**Human cultured cells treated with the covalent PIN1 inhibitor CL74 versus DMSO**

Cultured human cells were exposed to CL74, a covalent PIN1 inhibitor, or to DMSO alone, and their proteomes were compared using tandem mass tags. PIN1 isomerizes phosphorylated Ser/Thr-Pro peptide bonds, which changes the conformation, stability and activity of many phosphoproteins. Covalent PIN1 inhibitors bind a cysteine in the enzyme's catalytic site. The study does not specify the cell line.

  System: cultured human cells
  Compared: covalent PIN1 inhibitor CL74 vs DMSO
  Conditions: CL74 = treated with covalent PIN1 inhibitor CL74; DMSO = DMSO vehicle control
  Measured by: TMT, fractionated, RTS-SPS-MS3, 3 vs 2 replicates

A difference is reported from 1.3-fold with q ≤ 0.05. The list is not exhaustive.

Of 7264 proteins tested, 150 were higher and 89 lower in “CL74” than in “DMSO”.

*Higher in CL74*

| gene | protein | fold | replicates agreeing |
| --- | --- | --- | --- |
| OSGIN1 | Oxidative stress-induced growth inhibitor 1 | 5.6-fold | 3/3 |
| CYP4F11 | Cytochrome P450 4F11 | 4.4-fold | 3/3 |
| SRXN1 | Sulfiredoxin-1 | 4.3-fold | 3/3 |
| HMOX1 | Heme oxygenase 1 | 3.5-fold | 3/3 |
| NFE2L2 | Nuclear factor erythroid 2-related factor 2 | 3.3-fold | 3/3 |
| ABHD4 | (Lyso)-N-acylphosphatidylethanolamine lipase | 3.3-fold | 3/3 |
| AKR1C3 | Aldo-keto reductase family 1 member C3 | 3.1-fold | 3/3 |
| FTL | Ferritin light chain | 2.7-fold | 3/3 |
| GCLM | Glutamate--cysteine ligase regulatory subunit | 2.6-fold | 3/3 |
| NQO1 | NAD(P)H dehydrogenase [quinone] 1 | 2.6-fold | 3/3 |
| GCLC | Glutamate--cysteine ligase catalytic subunit | 2.5-fold | 3/3 |
| CBR3 | Carbonyl reductase [NADPH] 3 | 2.4-fold | 3/3 |
| SLC7A11 | Cystine/glutamate transporter | 2.4-fold | 3/3 |
| ALAS1 | 5-aminolevulinate synthase, non-specific, mitochondrial | 2.3-fold | 3/3 |
| MAP2 | Microtubule-associated protein 2 | 2.3-fold | 3/3 |
| HECW1 | E3 ubiquitin-protein ligase HECW1 | 2.2-fold | 3/3 |
| ABCB6 | ATP-binding cassette sub-family B member 6 | 2.2-fold | 3/3 |
| IQCA1L | IQ and AAA domain-containing protein 1-like | 2.1-fold | 3/3 |
| HKDC1 | Hexokinase HKDC1 | 2.1-fold | 3/3 |
| GDF15 | Growth/differentiation factor 15 | 2.1-fold | 3/3 |
| GPC1 | Glypican-1 | 2-fold | 3/3 |
| TRIM16 | Tripartite motif-containing protein 16 | 2-fold | 3/3 |
| ACTBL2 | Beta-actin-like protein 2 | 2-fold | 3/3 |
| PIR | Pirin | 1.9-fold | 3/3 |
| GULP1 | PTB domain-containing engulfment adapter protein 1 | 1.9-fold | 3/3 |
| KIAA1217 | Sickle tail protein homolog | 1.8-fold | 3/3 |
| SERPINF1 | Pigment epithelium-derived factor | 1.8-fold | 3/3 |
| SOD1 | Superoxide dismutase [Cu-Zn] | 1.8-fold | 3/3 |
| TRIML2 | Probable E3 ubiquitin-protein ligase TRIML2 | 1.8-fold | 3/3 |
| GSR | Glutathione reductase, mitochondrial | 1.7-fold | 3/3 |
| SERPINE1 | Plasminogen activator inhibitor 1 | 1.7-fold | 3/3 |
| DNAJB4 | DnaJ homolog subfamily B member 4 | 1.7-fold | 3/3 |
| ME1 | NADP-dependent malic enzyme | 1.7-fold | 3/3 |
| UGDH | UDP-glucose 6-dehydrogenase | 1.7-fold | 3/3 |
| HSPB8 | Heat shock protein beta-8 | 1.7-fold | 3/3 |
| SQSTM1 | Sequestosome-1 | 1.7-fold | 3/3 |
| GPAT3 | Glycerol-3-phosphate acyltransferase 3 | 1.7-fold | 3/3 |
| B4GALNT1 | Beta-1,4 N-acetylgalactosaminyltransferase 1 | 1.7-fold | 3/3 |
| IFRD1 | Interferon-related developmental regulator 1 | 1.6-fold | 3/3 |
| G6PD | Glucose-6-phosphate 1-dehydrogenase | 1.6-fold | 3/3 |
| NAV3 | Neuron navigator 3 | 1.6-fold | 3/3 |
| BHLHA15 | Class A basic helix-loop-helix protein 15 | 1.6-fold | 3/3 |
| MYH15 | Myosin-15 | 1.6-fold | 3/3 |
| NQO2 | Ribosyldihydronicotinamide dehydrogenase [quinone] | 1.6-fold | 3/3 |
| TXNRD1 | Thioredoxin reductase 1, cytoplasmic | 1.6-fold | 3/3 |
| CCP110 | Centriolar coiled-coil protein of 110 kDa | 1.6-fold | 3/3 |
| GLA | Alpha-galactosidase A | 1.6-fold | 3/3 |
| PROCR | Endothelial protein C receptor | 1.6-fold | 3/3 |
| BLVRB | Flavin reductase (NADPH) | 1.5-fold | 3/3 |
| TXN | Thioredoxin | 1.5-fold | 3/3 |
| NUMBL | Numb-like protein | 1.5-fold | 3/3 |
| HTATIP2 | Protein HTATIP2 | 1.5-fold | 3/3 |
| KCNAB2 | Voltage-gated potassium channel subunit beta-2 | 1.5-fold | 3/3 |
| C4B | Complement C4-B | 1.5-fold | 3/3 |
| MAFG | Transcription factor MafG | 1.5-fold | 3/3 |
| C3 | Complement C3 | 1.5-fold | 3/3 |
| TMEM59 | Transmembrane protein 59 | 1.5-fold | 3/3 |
| CCNE1 | G1/S-specific cyclin-E1 | 1.5-fold | 3/3 |
| NCOA4 | Nuclear receptor coactivator 4 | 1.5-fold | 3/3 |
| H3C15 | Histone H3.2 | 1.5-fold | 3/3 |
| CXCL16 | C-X-C motif chemokine 16 | 1.5-fold | 3/3 |
| CCN1 | CCN family member 1 | 1.5-fold | 3/3 |
| LRP8 | Low-density lipoprotein receptor-related protein 8 | 1.5-fold | 3/3 |
| CLU | Clusterin | 1.5-fold | 3/3 |
| FN1 | Fibronectin | 1.5-fold | 3/3 |
| MSMO1 | Methylsterol monooxygenase 1 | 1.5-fold | 3/3 |
| HHEX | Hematopoietically-expressed homeobox protein HHEX | 1.5-fold | 3/3 |
| PDLIM3 | PDZ and LIM domain protein 3 | 1.5-fold | 3/3 |
| ASB7 | Ankyrin repeat and SOCS box protein 7 | 1.5-fold | 3/3 |
| CTSV | Cathepsin L2 | 1.5-fold | 3/3 |
| FBXO3 | F-box only protein 3 | 1.5-fold | 3/3 |
| WSB1 | WD repeat and SOCS box-containing protein 1 | 1.5-fold | 3/3 |
| SFN | 14-3-3 protein sigma | 1.5-fold | 3/3 |
| ALDH3A2 | Aldehyde dehydrogenase family 3 member A2 | 1.4-fold | 3/3 |
| AIFM2 | Ferroptosis suppressor protein 1 | 1.4-fold | 3/3 |
| C12orf60 | Uncharacterized protein C12orf60 | 1.4-fold | 3/3 |
| RNF216 | E3 ubiquitin-protein ligase RNF216 | 1.4-fold | 3/3 |
| CARD19 | Caspase recruitment domain-containing protein 19 | 1.4-fold | 3/3 |
| PCMTD2 | Protein-L-isoaspartate O-methyltransferase domain-containing protein 2 | 1.4-fold | 3/3 |
| UNKL | Putative E3 ubiquitin-protein ligase UNKL | 1.4-fold | 3/3 |
| KLHL12 | Kelch-like protein 12 | 1.4-fold | 3/3 |
| RAP1GAP | Rap1 GTPase-activating protein 1 | 1.4-fold | 3/3 |
| COL1A1 | Collagen alpha-1(I) chain | 1.4-fold | 3/3 |
| HMGCR | 3-hydroxy-3-methylglutaryl-coenzyme A reductase | 1.4-fold | 3/3 |
| PXDC1 | PX domain-containing protein 1 | 1.4-fold | 3/3 |
| TRIM37 | E3 ubiquitin-protein ligase TRIM37 | 1.4-fold | 3/3 |
| CASTOR2 | Cytosolic arginine sensor for mTORC1 subunit 2 | 1.4-fold | 3/3 |
| ERG28 | Ergosterol biosynthetic protein 28 homolog | 1.4-fold | 3/3 |
| IGSF8 | Immunoglobulin superfamily member 8 | 1.4-fold | 3/3 |
| DNAJB5 | DnaJ homolog subfamily B member 5 | 1.4-fold | 3/3 |
| ZKSCAN3 | Zinc finger protein with KRAB and SCAN domains 3 | 1.4-fold | 3/3 |
| EID2 | EP300-interacting inhibitor of differentiation 2 | 1.4-fold | 3/3 |
| OTUD5 | OTU domain-containing protein 5 | 1.4-fold | 3/3 |
| FLYWCH1 | FLYWCH-type zinc finger-containing protein 1 | 1.4-fold | 3/3 |
| IRS2 | Insulin receptor substrate 2 | 1.4-fold | 3/3 |
| CDKN2AIPNL | CDKN2AIP N-terminal-like protein | 1.4-fold | 3/3 |
| DNAJB14 | DnaJ homolog subfamily B member 14 | 1.4-fold | 3/3 |
| APOL2 | Apolipoprotein L2 | 1.4-fold | 3/3 |
| USPL1 | SUMO-specific isopeptidase USPL1 | 1.4-fold | 3/3 |
| ASF1A | Histone chaperone ASF1A | 1.4-fold | 3/3 |
| BCAR3 | Breast cancer anti-estrogen resistance protein 3 | 1.4-fold | 3/3 |
| USP33 | Ubiquitin carboxyl-terminal hydrolase 33 | 1.4-fold | 3/3 |
| RNF146 | E3 ubiquitin-protein ligase RNF146 | 1.4-fold | 3/3 |
| ZMYND19 | Zinc finger MYND domain-containing protein 19 | 1.4-fold | 3/3 |
| SNX16 | Sorting nexin-16 | 1.4-fold | 3/3 |
| RNASEL | 2-5A-dependent ribonuclease | 1.4-fold | 3/3 |
| HACD1 | Very-long-chain (3R)-3-hydroxyacyl-CoA dehydratase 1 | 1.4-fold | 3/3 |
| PAAT | ATPase PAAT | 1.4-fold | 3/3 |
| SQLE | Squalene monooxygenase | 1.4-fold | 3/3 |
| HMGCS1 | Hydroxymethylglutaryl-CoA synthase, cytoplasmic | 1.4-fold | 3/3 |
| LRRC41 | Leucine-rich repeat-containing protein 41 | 1.4-fold | 3/3 |
| OIP5 | Protein Mis18-beta | 1.4-fold | 3/3 |
| WDR53 | WD repeat-containing protein 53 | 1.4-fold | 3/3 |
| CFAP100 | Cilia- and flagella-associated protein 100 | 1.4-fold | 3/3 |
| LGALS8 | Galectin-8 | 1.4-fold | 3/3 |
| BPGM | Bisphosphoglycerate mutase | 1.4-fold | 3/3 |
| CYTH1 | Cytohesin-1 | 1.4-fold | 3/3 |
| DAAM1 | Disheveled-associated activator of morphogenesis 1 | 1.4-fold | 3/3 |
| SENP7 | Sentrin-specific protease 7 | 1.4-fold | 3/3 |
| MGST1 | Microsomal glutathione S-transferase 1 | 1.4-fold | 3/3 |
| ZBTB2 | Zinc finger and BTB domain-containing protein 2 | 1.3-fold | 3/3 |
| NDRG1 | Protein NDRG1 | 1.3-fold | 3/3 |
| DERA | Deoxyribose-phosphate aldolase | 1.3-fold | 3/3 |
| ZNF600 | Zinc finger protein 600 | 1.3-fold | 3/3 |
| ABCC2 | ATP-binding cassette sub-family C member 2 | 1.3-fold | 3/3 |
| EPDR1 | Mammalian ependymin-related protein 1 | 1.3-fold | 3/3 |
| POM121 | Nuclear envelope pore membrane protein POM 121 | 1.3-fold | 3/3 |
| SLC2A6 | Solute carrier family 2, facilitated glucose transporter member 6 | 1.3-fold | 3/3 |
| SGO2 | Shugoshin 2 | 1.3-fold | 3/3 |
| DIP2C | Disco-interacting protein 2 homolog C | 1.3-fold | 3/3 |
| PIK3AP1 | Phosphoinositide 3-kinase adapter protein 1 | 1.3-fold | 3/3 |
| SULT1A1 | Sulfotransferase 1A1 | 1.3-fold | 3/3 |
| RHOB | Rho-related GTP-binding protein RhoB | 1.3-fold | 3/3 |
| TSPAN9 | Tetraspanin-9 | 1.3-fold | 3/3 |
| LIPH | Lipase member H | 1.3-fold | 3/3 |
| RAB27A | Ras-related protein Rab-27A | 1.3-fold | 3/3 |
| PRDX1 | Peroxiredoxin-1 | 1.3-fold | 3/3 |
| H4C1 | Histone H4 | 1.3-fold | 3/3 |
| ESCO2 | N-acetyltransferase ESCO2 | 1.3-fold | 3/3 |
| SUV39H1 | Histone-lysine N-methyltransferase SUV39H1 | 1.3-fold | 3/3 |
| WDR45 | WD repeat domain phosphoinositide-interacting protein 4 | 1.3-fold | 3/3 |
| BSCL2 | Seipin | 1.3-fold | 3/3 |
| ORC1 | Origin recognition complex subunit 1 | 1.3-fold | 3/3 |
| STARD4 | StAR-related lipid transfer protein 4 | 1.3-fold | 3/3 |
| ASB6 | Ankyrin repeat and SOCS box protein 6 | 1.3-fold | 3/3 |
| ITPKC | Inositol-trisphosphate 3-kinase C | 1.3-fold | 3/3 |
| SFXN5 | Sideroflexin-5 | 1.3-fold | 3/3 |
| TSPYL1 | Testis-specific Y-encoded-like protein 1 | 1.3-fold | 3/3 |
| BSDC1 | BSD domain-containing protein 1 | 1.3-fold | 3/3 |
| STX4 | Syntaxin-4 | 1.3-fold | 3/3 |

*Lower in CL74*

| gene | protein name | fold | replicates agreeing |
| --- | --- | --- | --- |
| ACAT1 | Acetyl-CoA acetyltransferase, mitochondrial | 4.5-fold | 3/3 |
| GPX1 | Glutathione peroxidase 1 | 2-fold | 3/3 |
| USP48 | Ubiquitin carboxyl-terminal hydrolase 48 | 1.8-fold | 3/3 |
| SELENOH | Selenoprotein H | 1.8-fold | 3/3 |
| SOX4 | Transcription factor SOX-4 | 1.7-fold | 3/3 |
| NRGN | Neurogranin | 1.6-fold | 3/3 |
| C1orf226 | Uncharacterized protein C1orf226 | 1.6-fold | 3/3 |
| GPX4 | Phospholipid hydroperoxide glutathione peroxidase GPX4 | 1.6-fold | 3/3 |
| SORL1 | Sortilin-related receptor | 1.6-fold | 3/3 |
| PDE4B | 3',5'-cyclic-AMP phosphodiesterase 4B | 1.5-fold | 3/3 |
| NOS1AP | Carboxyl-terminal PDZ ligand of neuronal nitric oxide synthase protein | 1.5-fold | 3/3 |
| P3H4 | Endoplasmic reticulum protein SC65 | 1.5-fold | 3/3 |
| HIRIP3 | HIRA-interacting protein 3 | 1.5-fold | 3/3 |
| STMN3 | Stathmin-3 | 1.5-fold | 3/3 |
| PDSS1 | All trans-polyprenyl-diphosphate synthase PDSS1 | 1.5-fold | 3/3 |
| SLC38A2 | Sodium-coupled neutral amino acid symporter 2 | 1.5-fold | 3/3 |
| HOXB8 | Homeobox protein Hox-B8 | 1.5-fold | 3/3 |
| JAG2 | Protein jagged-2 | 1.5-fold | 3/3 |
| TIMM8B | Mitochondrial import inner membrane translocase subunit Tim8 B | 1.5-fold | 3/3 |
| USP16 | Ubiquitin carboxyl-terminal hydrolase 16 | 1.5-fold | 3/3 |
| MARCKSL1 | MARCKS-related protein | 1.5-fold | 3/3 |
| TIAM1 | Rho guanine nucleotide exchange factor TIAM1 | 1.5-fold | 3/3 |
| MMACHC | Cyanocobalamin reductase / alkylcobalamin dealkylase | 1.5-fold | 3/3 |
| IMUP | Immortalization up-regulated protein | 1.5-fold | 3/3 |
| ODC1 | Ornithine decarboxylase | 1.5-fold | 3/3 |
| F3 | Tissue factor | 1.5-fold | 3/3 |
| COL6A1 | Collagen alpha-1(VI) chain | 1.5-fold | 3/3 |
| GLI2 | Zinc finger protein GLI2 | 1.4-fold | 3/3 |
| CPA4 | Carboxypeptidase A4 | 1.4-fold | 3/3 |
| COL6A2 | Collagen alpha-2(VI) chain | 1.4-fold | 3/3 |
| C1orf52 | UPF0690 protein C1orf52 | 1.4-fold | 3/3 |
| SREBF1 | Sterol regulatory element-binding protein 1 | 1.4-fold | 3/3 |
| MARCKS | Myristoylated alanine-rich C-kinase substrate | 1.4-fold | 3/3 |
| VSNL1 | Visinin-like protein 1 | 1.4-fold | 3/3 |
| EFNB2 | Ephrin-B2 | 1.4-fold | 3/3 |
| ZNF827 | Zinc finger protein 827 | 1.4-fold | 3/3 |
| ZNF385A | Zinc finger protein 385A | 1.4-fold | 3/3 |
| MIF4GD | MIF4G domain-containing protein | 1.4-fold | 3/3 |
| LAMC2 | Laminin subunit gamma-2 | 1.4-fold | 3/3 |
| RCCD1 | RCC1 domain-containing protein 1 | 1.4-fold | 3/3 |
| MTMR4 | Phosphatidylinositol-3,5-bisphosphate 3-phosphatase MTMR4 | 1.4-fold | 3/3 |
| NOVA2 | RNA-binding protein Nova-2 | 1.4-fold | 3/3 |
| JADE2 | E3 ubiquitin-protein ligase Jade-2 | 1.4-fold | 3/3 |
| FBXL6 | F-box/LRR-repeat protein 6 | 1.4-fold | 3/3 |
| DEPDC7 | DEP domain-containing protein 7 | 1.4-fold | 3/3 |
| PLIN2 | Perilipin-2 | 1.4-fold | 3/3 |
| RCOR2 | REST corepressor 2 | 1.4-fold | 3/3 |
| DHRS3 | Short-chain dehydrogenase/reductase 3 | 1.4-fold | 3/3 |
| MMP14 | Matrix metalloproteinase-14 | 1.4-fold | 3/3 |
| CELSR1 | Cadherin EGF LAG seven-pass G-type receptor 1 | 1.4-fold | 3/3 |
| TNS4 | Tensin-4 | 1.4-fold | 3/3 |
| CIRBP | Cold-inducible RNA-binding protein | 1.4-fold | 3/3 |
| FDX1 | Adrenodoxin, mitochondrial | 1.4-fold | 3/3 |
| FXYD5 | FXYD domain-containing ion transport regulator 5 | 1.4-fold | 3/3 |
| LIX1L | LIX1-like protein | 1.4-fold | 3/3 |
| BCAM | Basal cell adhesion molecule | 1.4-fold | 3/3 |
| MTUS1 | Microtubule-associated tumor suppressor 1 | 1.4-fold | 3/3 |
| CRABP2 | Cellular retinoic acid-binding protein 2 | 1.4-fold | 3/3 |
| ATP5MC3 | ATP synthase F(0) complex subunit C3, mitochondrial | 1.4-fold | 3/3 |
| MRNIP | MRN complex-interacting protein | 1.4-fold | 3/3 |
| GTF2IRD1 | General transcription factor II-I repeat domain-containing protein 1 | 1.3-fold | 3/3 |
| AP5Z1 | AP-5 complex subunit zeta-1 | 1.3-fold | 3/3 |
| ELFN2 | Protein phosphatase 1 regulatory subunit 29 | 1.3-fold | 3/3 |
| LIAS | Lipoyl synthase, mitochondrial | 1.3-fold | 3/3 |
| CKMT1A | Creatine kinase U-type, mitochondrial | 1.3-fold | 3/3 |
| FAM3C | Protein FAM3C | 1.3-fold | 3/3 |
| IGF2BP3 | Insulin-like growth factor 2 mRNA-binding protein 3 | 1.3-fold | 3/3 |
| LAMA5 | Laminin subunit alpha-5 | 1.3-fold | 3/3 |
| CCDC14 | Coiled-coil domain-containing protein 14 | 1.3-fold | 3/3 |
| AP1G2 | AP-1 complex subunit gamma-like 2 | 1.3-fold | 3/3 |
| PCDH1 | Protocadherin-1 | 1.3-fold | 3/3 |
| DZIP3 | E3 ubiquitin-protein ligase DZIP3 | 1.3-fold | 3/3 |
| KITLG | Kit ligand | 1.3-fold | 3/3 |
| CALCOCO2 | Calcium-binding and coiled-coil domain-containing protein 2 | 1.3-fold | 3/3 |
| S100A14 | Protein S100-A14 | 1.3-fold | 3/3 |
| SNUPN | Snurportin-1 | 1.3-fold | 3/3 |
| CTDSP1 | Carboxy-terminal domain RNA polymerase II polypeptide A small phosphatase 1 | 1.3-fold | 3/3 |
| FANCA | Fanconi anemia group A protein | 1.3-fold | 3/3 |
| TLE3 | Transducin-like enhancer protein 3 | 1.3-fold | 3/3 |
| ZMYM3 | Zinc finger MYM-type protein 3 | 1.3-fold | 3/3 |
| OGDHL | 2-oxoglutarate dehydrogenase-like, mitochondrial | 1.3-fold | 3/3 |
| FRMD5 | FERM domain-containing protein 5 | 1.3-fold | 3/3 |
| IFT172 | Intraflagellar transport protein 172 homolog | 1.3-fold | 3/3 |
| SLC38A5 | Sodium-coupled neutral amino acid transporter 5 | 1.3-fold | 3/3 |
| TMEM132A | Transmembrane protein 132A | 1.3-fold | 3/3 |
| PTGES2 | Prostaglandin E synthase 2 | 1.3-fold | 3/3 |
| TJP3 | Tight junction protein ZO-3 | 1.3-fold | 3/3 |
| RIN1 | Ras and Rab interactor 1 | 1.3-fold | 3/3 |
| SDC1 | Syndecan-1 | 1.3-fold | 3/3 |

Many of the most increased proteins belong to the NRF2-driven oxidative and electrophilic stress response, such as OSGIN1, SRXN1, HMOX1, NQO1, GCLM, GCLC and AKR1C3. Such a signature is common with reactive covalent compounds and need not come from PIN1 inhibition itself. Mitochondrial ACAT1 is the most strongly reduced protein, at about 4.5-fold lower.